## add3a, Adducin 3 (gamma) a in Danio rerio [A0A2R8Q5P5]

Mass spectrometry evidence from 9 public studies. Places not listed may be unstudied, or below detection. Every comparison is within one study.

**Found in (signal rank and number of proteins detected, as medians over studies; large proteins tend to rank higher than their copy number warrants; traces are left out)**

atrium: #430 of 5300 (1 study)
ventricle: #440 of 5000 (1 study)
heart: #450 of 1200 (1 study)
liver: #990 of 5200 (1 study)
eye: #900 of 2700 (1 study)
endothelial cells: #910 of 2000 (1 study)
larval trunk: #2400 of 5700 (1 study)
PAC2 cells: #3100 of 6400 (1 study)

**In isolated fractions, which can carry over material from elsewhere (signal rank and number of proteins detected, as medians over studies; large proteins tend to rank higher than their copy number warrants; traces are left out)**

lens, nucleus: #290 of 1500 (1 study)
lens, cortex: #460 of 1600 (1 study)

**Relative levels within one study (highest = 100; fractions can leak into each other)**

fractions of heart ventricle: decellularized extracellular matrix 100, half-decellularized extracellular matrix 81, whole 24

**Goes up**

zebrafish PAC2 embryonic cell line cultured cells; day 14 (stationary phase) vs day 8 (exponential phase): 1.6× (n=4)
zebrafish PAC2 embryonic cell line cultured cells; day 28 (late stationary phase) vs day 4 (early exponential phase): 2.8× (n=3)
zebrafish PAC2 embryonic cell line cultured cells; day 18 (early stationary phase) vs day 7 (mid-exponential phase): 2.3× (n=3)

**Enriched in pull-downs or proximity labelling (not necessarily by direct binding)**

ventricles of adult zebrafish hearts; fully decellularized vs native whole ventricles: 4.2× (n=3)
ventricles of adult zebrafish hearts; half-decellularized vs native whole ventricles: 3.6× (n=3)

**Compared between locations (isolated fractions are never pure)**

lens of adult wild-type AB zebrafish; lens nucleus vs lens cortex: 2.1× higher (n=3)